**Mycolicibacterium smegmatis aroG (Phospho-2-dehydro-3-deoxyheptonate aldolase AroG)**

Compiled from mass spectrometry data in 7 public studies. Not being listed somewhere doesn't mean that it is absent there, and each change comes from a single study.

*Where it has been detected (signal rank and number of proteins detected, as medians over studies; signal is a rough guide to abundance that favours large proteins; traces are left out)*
• cultured cells; rank 330 of 3200 (6 studies, 86 to 730)

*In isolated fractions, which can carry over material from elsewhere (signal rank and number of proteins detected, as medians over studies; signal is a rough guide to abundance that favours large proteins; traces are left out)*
• cultured cells, soluble fraction; rank 80 of 1600 (1 study)
• cultured cells, ribosomes; rank 470 of 3100 (1 study)